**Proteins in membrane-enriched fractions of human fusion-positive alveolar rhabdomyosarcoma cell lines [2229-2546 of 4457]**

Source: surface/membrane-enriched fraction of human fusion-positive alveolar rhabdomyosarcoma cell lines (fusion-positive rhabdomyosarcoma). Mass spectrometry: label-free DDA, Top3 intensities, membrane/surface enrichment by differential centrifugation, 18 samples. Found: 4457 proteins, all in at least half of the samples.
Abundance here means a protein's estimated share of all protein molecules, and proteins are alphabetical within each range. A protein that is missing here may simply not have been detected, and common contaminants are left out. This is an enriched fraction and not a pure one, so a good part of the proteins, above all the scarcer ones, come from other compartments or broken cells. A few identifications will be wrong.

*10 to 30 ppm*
ABCB7 [O75027]  known location: mitochondrion
ADRM1 [Q16186]  known location: cytoplasm and nucleus
AFG2A [Q8NB90]  known location: cytoplasm and mitochondrion
AFG2B [Q9BVQ7]  known location: cytoplasm and cytoskeleton
AGK [Q53H12]  known location: mitochondrion
AIDA [Q96BJ3]
AK2 [P54819]  known location: mitochondrion
AKT1S1 [Q96B36]  known location: cytoplasm and cytosol
ALAD [P13716]  known location: cytoplasm and cytosol
ALCAM [Q13740]  known location: cell membrane and cell projection
ANKFY1 [Q9P2R3]  known location: cytoplasm and endosome membrane
ANO10 [Q9NW15]  known location: cell membrane
AP1S1 [P61966]  known location: Golgi and cytoplasmic vesicle membrane
AP3M2 [P53677]  known location: Golgi and cytoplasmic vesicle membrane
APLP2 [Q06481]  known location: cell membrane and nucleus
APOOL [Q6UXV4]  known location: mitochondrion
ARFGAP2 [Q8N6H7]  known location: cytoplasm and Golgi
ARFGEF2 [Q9Y6D5]  known location: cytoplasm and membrane
ARID2 [Q68CP9]  known location: nucleus
ARMC1 [Q9NVT9]  known location: cytoplasm and mitochondrion
ATAD1 [Q8NBU5]  known location: mitochondrion and peroxisome
ATP13A2 [Q9NQ11]  known location: lysosome and late endosome membrane
ATRN [O75882]  known location: cell membrane and secreted
AURKB [Q96GD4]  known location: nucleus and chromosome
BABAM1 [Q9NWV8]  known location: cytoplasm and nucleus
BAG5 [Q9UL15]
BAIAP2 [Q9UQB8]  known location: cytoplasm and membrane
BCL2L1 [Q07817]  known location: mitochondrion and cytoplasmic vesicle
BET1L [Q9NYM9]  known location: Golgi
BMS1 [Q14692]  known location: nucleus and nucleolus
BORCS5 [Q969J3]  known location: lysosome
BRCC3 [P46736]  known location: nucleus and cytoplasm
C6orf120 [Q7Z4R8]  known location: secreted
C6orf47 [O95873]
C8orf33 [Q9H7E9]
CC2D1A [Q6P1N0]  known location: cytoplasm and nucleus
CCDC124 [Q96CT7]  known location: cytoplasm and cytoskeleton
CCDC22 [O60826]  known location: endosome and cytoplasm
CERS1 [P27544]  known location: endoplasmic reticulum
CFAP57 [Q96MR6]  known location: cytoplasm and cytoskeleton
CHLSN [Q9BRJ6]  known location: secreted
CHMP1A [Q9HD42]  known location: cytoplasm and endosome membrane
CHPF [Q8IZ52]  known location: Golgi and cytoplasm
CLIC1 [O00299]  known location: nucleus and cytoplasm
CLIP1 [P30622]  known location: cytoplasm and cytoskeleton
CLN6 [Q9NWW5]  known location: endoplasmic reticulum
CMSS1 [Q9BQ75]
CNBP [P62633]  known location: nucleus and cytoplasm
CNOT10 [Q9H9A5]  known location: cytoplasm and nucleus
CNTNAP1 [P78357]  known location: membrane and cell junction
COIL [P38432]  known location: nucleus and cajal body
CORO1B [Q9BR76]  known location: cytoplasm and cytoskeleton
CORO7 [P57737]  known location: Golgi and cytoplasmic vesicle
COX15 [Q7KZN9]  known location: mitochondrion
CSNK1G3 [Q9Y6M4]  known location: cytoplasm
CSRP1 [P21291]  known location: nucleus
CTDP1 [Q9Y5B0]  known location: nucleus and cytoplasm
CTPS2 [Q9NRF8]
CTSA [P10619]  known location: lysosome
CWC15 [Q9P013]  known location: nucleus
CYBRD1 [Q53TN4]  known location: cell membrane and apical cell membrane
DAAM1 [Q9Y4D1]  known location: cytoplasm and cytoskeleton
DAXX [Q9UER7]  known location: cytoplasm and nucleus
DCAF7 [P61962]  known location: cytoplasm and nucleus
DCP2 [Q8IU60]  known location: cytoplasm and p-body
DDX51 [Q8N8A6]  known location: nucleus and nucleolus
DDX54 [Q8TDD1]  known location: nucleus and nucleolus
DGKZ [Q13574]  known location: nucleus and cytoplasm
DHX16 [O60231]  known location: nucleus and nucleoplasm
DHX36 [Q9H2U1]  known location: nucleus and cytoplasm
DHX37 [Q8IY37]  known location: nucleus and nucleolus
DIABLO [Q9NR28]  known location: mitochondrion and cytoplasm
DIAPH1 [O60610]  known location: cell membrane and cell projection
DIP2B [Q9P265]  known location: cell projection and dendrite
DNAAF5 [Q86Y56]  known location: cytoplasm and dynein axonemal particle
DNAJB5 [O75953]
DNAJC10 [Q8IXB1]  known location: endoplasmic reticulum
DNAJC19 [Q96DA6]  known location: mitochondrion
DNTTIP2 [Q5QJE6]  known location: nucleus and nucleolus
DPY19L1 [Q2PZI1]  known location: endoplasmic reticulum
DR1 [Q01658]  known location: nucleus
DUSP3 [P51452]  known location: nucleus and cytoplasm
EEF1E1 [O43324]  known location: cytoplasm and cytosol
EIF1AD [Q8N9N8]  known location: nucleus
EIF2D [P41214]  known location: cytoplasm
ELOB [Q15370]  known location: nucleus
ELP3 [Q9H9T3]  known location: cytoplasm and nucleus
EPB41 [P11171]  known location: cytoplasm and cytoskeleton
EPB41L3 [Q9Y2J2]  known location: cytoplasm and cytoskeleton
EPHB2 [P29323]  known location: cell membrane and cell projection
EPM2A [O95278]  known location: cytoplasm and endoplasmic reticulum
FKRP [Q9H9S5]  known location: Golgi and secreted
FMNL3 [Q8IVF7]  known location: cytoplasm and cell membrane
FOXK2 [Q01167]  known location: nucleus and cytoplasm
FTL [P02792]  known location: cytoplasmic vesicle and autophagosome
FYCO1 [Q9BQS8]  known location: cytoplasmic vesicle and autophagosome
FYN [P06241]  known location: cytoplasm and nucleus
GATAD2A [Q86YP4]  known location: nucleus and chromosome
GEMIN2 [O14893]  known location: nucleus and gem
GGA2 [Q9UJY4]  known location: Golgi and endosome membrane
GINS3 [Q9BRX5]  known location: nucleus and chromosome
GJC1 [P36383]  known location: cell membrane and cell junction
GLMN [Q92990]
GLT8D2 [Q9H1C3]  known location: membrane
GLUD1/GLUD2 [P00367]  known location: mitochondrion and endoplasmic reticulum
GMPS [P49915]  known location: cytoplasm and cytosol
GPR107 [Q5VW38]  known location: cell membrane and Golgi
GSTK1 [Q9Y2Q3]  known location: peroxisome
GTF2B [Q00403]  known location: nucleus and chromosome
GTF3C1 [Q12789]  known location: nucleus
HAX1 [O00165]  known location: mitochondrion and endoplasmic reticulum
HBS1L [Q9Y450]  known location: cytoplasm
HEATR6 [Q6AI08]
HEXIM1 [O94992]  known location: nucleus and cytoplasm
HIGD2A [Q9BW72]  known location: mitochondrion
HINT3 [Q9NQE9]  known location: cytoplasm and nucleus
HLA-C [P10321]  known location: cell membrane and endoplasmic reticulum
HMGA1 [P17096]  known location: nucleus and chromosome
HMGB2 [P26583]  known location: nucleus and chromosome
HSPA13 [P48723]  known location: microsome and endoplasmic reticulum
IGSF8 [Q969P0]  known location: cell membrane
INTS12 [Q96CB8]  known location: nucleus
ITGA2 [P17301]  known location: membrane
JAM2 [P57087]  known location: cell membrane and cell junction
KCNN3 [Q9UGI6]  known location: cell membrane and cytoplasm
KCT2 [Q8NC54]  known location: membrane
KDELR1 [P24390]  known location: Golgi and cytoplasmic vesicle
KIAA0319L [Q8IZA0]  known location: cytoplasmic granule membrane and Golgi
KIF2A [O00139]  known location: cytoplasm and cytoskeleton
KRTCAP2 [Q8N6L1]  known location: endoplasmic reticulum
LARP4B [Q92615]  known location: cytoplasm and cytosol
LARP7 [Q4G0J3]  known location: nucleus and nucleoplasm
LEO1 [Q8WVC0]  known location: nucleus
LIMS1 [P48059]  known location: cell junction and focal adhesion
LMF2 [Q9BU23]  known location: endoplasmic reticulum
LSM12 [Q3MHD2]  known location: cytoplasm
LYAR [Q9NX58]  known location: nucleus and nucleolus
MAIP1 [Q8WWC4]  known location: mitochondrion
MAP3K20 [Q9NYL2]  known location: cytoplasm and nucleus
MAPRE2 [Q15555]  known location: cytoplasm and cytoskeleton
MARK2 [Q7KZI7]  known location: cell membrane and cytoplasm
MBNL1 [Q9NR56]  known location: nucleus and cytoplasm
MEGF10 [Q96KG7]  known location: cell membrane and cell projection
METAP1 [P53582]  known location: cytoplasm
MFF [Q9GZY8]  known location: mitochondrion and peroxisome
MGST3 [O14880]  known location: mitochondrion
MIF [P14174]  known location: secreted and cytoplasm
MON1B [Q7L1V2]
MORF4L1 [Q9UBU8]  known location: nucleus
MPHOSPH10 [O00566]  known location: nucleus and nucleolus
MRPL12 [P52815]  known location: mitochondrion
MRPL13 [Q9BYD1]  known location: mitochondrion
MRPL23 [Q16540]  known location: mitochondrion
MRPL43 [Q8N983]  known location: mitochondrion
MRPS14 [O60783]  known location: mitochondrion
MRPS16 [Q9Y3D3]  known location: mitochondrion
MRPS17 [Q9Y2R5]  known location: mitochondrion
MRPS25 [P82663]  known location: mitochondrion
MRPS28 [Q9Y2Q9]  known location: mitochondrion
MTFP1 [Q9UDX5]  known location: mitochondrion
MTX2 [O75431]  known location: mitochondrion
MYH3 [P11055]  known location: cytoplasm and myofibril
MYO1E [Q12965]  known location: cytoplasm and cytoskeleton
MYO6 [Q9UM54]  known location: Golgi and nucleus
NDC80 [O14777]  known location: nucleus and chromosome
NDUFA6 [P56556]  known location: mitochondrion
NDUFB1 [O75438]  known location: mitochondrion
NDUFV1 [P49821]  known location: mitochondrion
NDUFV2 [P19404]  known location: mitochondrion
NEK7 [Q8TDX7]  known location: nucleus and cytoplasm
NELFA [Q9H3P2]  known location: nucleus
NELFB [Q8WX92]  known location: nucleus
NELFE [P18615]  known location: nucleus and chromosome
NKRF [O15226]  known location: nucleus and nucleolus
NOL7 [Q9UMY1]  known location: nucleus and nucleolus
NOP14 [P78316]  known location: nucleus and nucleolus
NPLOC4 [Q8TAT6]  known location: cytoplasm and cytosol
NRM [Q8IXM6]  known location: nucleus
NSA2 [O95478]  known location: nucleus and nucleolus
NSUN2 [Q08J23]  known location: nucleus and nucleolus
NSUN5 [Q96P11]  known location: nucleus and nucleolus
NUP188 [Q5SRE5]  known location: nucleus and nuclear pore complex
NUP54 [Q7Z3B4]  known location: nucleus and nuclear pore complex
NUP85 [Q9BW27]  known location: nucleus and nuclear pore complex
OGDH [Q02218]  known location: mitochondrion and nucleus
PAXBP1 [Q9Y5B6]  known location: nucleus
PCDH7 [O60245]  known location: cell membrane
PCNT [O95613]  known location: cytoplasm and cytoskeleton
PDLIM7 [Q9NR12]  known location: cytoplasm and cytoskeleton
PFDN6 [O15212]
PFKL [P17858]  known location: cytoplasm
PGAP4 [Q9BRR3]  known location: Golgi
PIK3R4 [Q99570]  known location: late endosome and cytoplasmic vesicle
PIP5K1A [Q99755]  known location: cell membrane and cytoplasm
PITPNB [P48739]  known location: Golgi and endoplasmic reticulum
PKP4 [Q99569]  known location: cell junction and desmosome
PLXNA2 [O75051]  known location: cell membrane
PLXNA3 [P51805]  known location: cell membrane
PMVK [Q15126]  known location: cytoplasm and cytosol
POGZ [Q7Z3K3]  known location: nucleus and chromosome
POLD3 [Q15054]  known location: cytoplasm and nucleus
POLR1C [O15160]  known location: nucleus and nucleolus
POLR2G [P62487]  known location: nucleus
POP1 [Q99575]  known location: nucleus and nucleolus
PPIH [O43447]  known location: nucleus and cytoplasm
PPM1L [Q5SGD2]  known location: membrane
PPP1CC [P36873]  known location: cytoplasm and nucleus
PPP3CA [Q08209]  known location: cytoplasm and cell membrane
PRDX2 [P32119]  known location: cytoplasm
PRDX4 [Q13162]  known location: cytoplasm and endoplasmic reticulum
PSAP [P07602]  known location: lysosome and secreted
PSMB6 [P28072]  known location: cytoplasm and nucleus
PSMD5 [Q16401]
PTGES2 [Q9H7Z7]  known location: Golgi and cytoplasm
PTPRF [P10586]  known location: membrane
PWP2 [Q15269]  known location: nucleus and nucleolus
Q6ZSR9 (Uncharacterized protein FLJ45252)
RAB33B [Q9H082]  known location: Golgi and preautophagosomal structure membrane
RABL3 [Q5HYI8]
RANBP10 [Q6VN20]  known location: cytoplasm and cytosol
RANBP6 [O60518]  known location: cytoplasm and nucleus
RAPH1 [Q70E73]  known location: cell membrane and cell projection
RB1 [P06400]  known location: nucleus and cytoplasm
RBM19 [Q9Y4C8]  known location: nucleus and nucleolus
RBM4B [Q9BQ04]  known location: nucleus and nucleolus
RCOR1 [Q9UKL0]  known location: nucleus
RELCH [Q9P260]  known location: recycling endosome and Golgi
RETREG2 [Q8NC44]  known location: endoplasmic reticulum
RFC1 [P35251]  known location: nucleus
RHBDD2 [Q6NTF9]  known location: Golgi
RNF11 [Q9Y3C5]  known location: early endosome and recycling endosome
RNF13 [O43567]  known location: endoplasmic reticulum and late endosome membrane
RNF167 [Q9H6Y7]  known location: lysosome and endosome membrane
RPTOR [Q8N122]  known location: lysosome and cytoplasm
RRP15 [Q9Y3B9]
RRP7A [Q9Y3A4]  known location: nucleus and nucleolus
RTF1 [Q92541]  known location: nucleus and nucleoplasm
SAFB2 [Q14151]  known location: cytoplasm and nucleus
SAP18 [O00422]  known location: nucleus and cytoplasm
SAP30BP [Q9UHR5]  known location: nucleus
SAR1B [Q9Y6B6]  known location: endoplasmic reticulum and Golgi
SARS1 [P49591]  known location: cytoplasm and nucleus
SBNO1 [A3KN83]  known location: nucleus
SCP2 [P22307]  known location: peroxisome and cytoplasm
SFXN4 [Q6P4A7]  known location: mitochondrion
SHC1 [P29353]  known location: cytoplasm and cell junction
SIDT2 [Q8NBJ9]  known location: lysosome and cell membrane
SIRT1 [Q96EB6]  known location: nucleus and pml body
SKIC2 [Q15477]  known location: nucleus and cytoplasm
SKP1 [P63208]
SLC15A4 [Q8N697]  known location: lysosome and endosome membrane
SLC25A15 [Q9Y619]  known location: mitochondrion
SLC29A2 [Q14542]  known location: apical cell membrane and basolateral cell membrane
SLC30A1 [Q9Y6M5]  known location: cell membrane and basolateral cell membrane
SLMAP [Q14BN4]  known location: cell membrane and sarcolemma
SMG9 [Q9H0W8]
SNX4 [O95219]  known location: early endosome membrane
SNX9 [Q9Y5X1]  known location: cytoplasmic vesicle membrane and cell membrane
SRGAP2/SRGAP2B [O75044]  known location: cell membrane and cell projection
SRP19 [P09132]  known location: cytoplasm and nucleus
ST6GAL1 [P15907]  known location: Golgi and secreted
STAG2 [Q8N3U4]  known location: nucleus and chromosome
STARD3 [Q14849]  known location: late endosome membrane
STOM [P27105]  known location: cell membrane and cytoplasm
STRBP [Q96SI9]  known location: cytoplasm
STUB1 [Q9UNE7]  known location: cytoplasm and nucleus
SUZ12 [Q15022]  known location: nucleus
SYAP1 [Q96A49]  known location: cytoplasm and perinuclear region
SYNJ2BP [P57105]  known location: mitochondrion
TAGLN [Q01995]  known location: cytoplasm
TBC1D15 [Q8TC07]  known location: cytoplasm
TBC1D5 [Q92609]  known location: endosome membrane and cytoplasmic vesicle
TEX2 [Q8IWB9]  known location: endoplasmic reticulum and nucleus
TGFBR1 [P36897]  known location: cell membrane and cell junction
THEM6 [Q8WUY1]  known location: secreted
THOC3 [Q96J01]  known location: nucleus
THOC5 [Q13769]  known location: nucleus and cytoplasm
TKT [P29401]
TLE3 [Q04726]  known location: nucleus
TMEM120A [Q9BXJ8]  known location: cell membrane and nucleus
TMEM63B [Q5T3F8]  known location: cell membrane and endoplasmic reticulum
TMEM65 [Q6PI78]  known location: cell membrane and mitochondrion
TOMM34 [Q15785]  known location: cytoplasm and mitochondrion
TP53 [P04637]  known location: cytoplasm and nucleus
TRAPPC8 [Q9Y2L5]  known location: Golgi
TRIM25 [Q14258]  known location: cytoplasm and stress granule
TRIP12 [Q14669]  known location: nucleus and nucleoplasm
TRIR [Q9BQ61]
TRMT112 [Q9UI30]  known location: nucleus and nucleoplasm
TRMT1L [Q7Z2T5]  known location: nucleus and nucleolus
TSEN34 [Q9BSV6]  known location: nucleus and nucleolus
TSFM [P43897]  known location: mitochondrion
UBE2K [P61086]  known location: cytoplasm
UBE2Z [Q9H832]  known location: cytoplasm and nucleus
UBE4B [O95155]  known location: cytoplasm and nucleus
UBR5 [O95071]  known location: nucleus and cytoplasm
UBTF [P17480]  known location: nucleus and nucleolus
UCHL5 [Q9Y5K5]  known location: cytoplasm and nucleus
UGP2 [Q16851]  known location: cytoplasm
UNC45A [Q9H3U1]  known location: cytoplasm and perinuclear region
USP15 [Q9Y4E8]  known location: cytoplasm and nucleus
USP19 [O94966]  known location: endoplasmic reticulum
USP47 [Q96K76]  known location: cytoplasm
USP9X [Q93008]  known location: cytoplasm and cytosol
UST [Q9Y2C2]  known location: Golgi
UTP15 [Q8TED0]  known location: nucleus and nucleolus
VIRMA [Q69YN4]  known location: nucleus and nucleoplasm
VMA22 [Q96NT0]  known location: endosome and lysosome
VPS28 [Q9UK41]  known location: cell membrane and late endosome membrane
VPS53 [Q5VIR6]  known location: Golgi and endosome membrane
WDR11 [Q9BZH6]  known location: cytoplasm and cytoskeleton
WDR6 [Q9NNW5]  known location: cytoplasm
XPNPEP1 [Q9NQW7]  known location: cytoplasm and cytosol
XPO7 [Q9UIA9]  known location: cytoplasm and nucleus
ZC3H14 [Q6PJT7]  known location: nucleus and cytoplasm
ZC3HC1 [Q86WB0]  known location: nucleus
ZNF346 [Q9UL40]  known location: nucleus and nucleolus
ZRANB2 [O95218]  known location: nucleus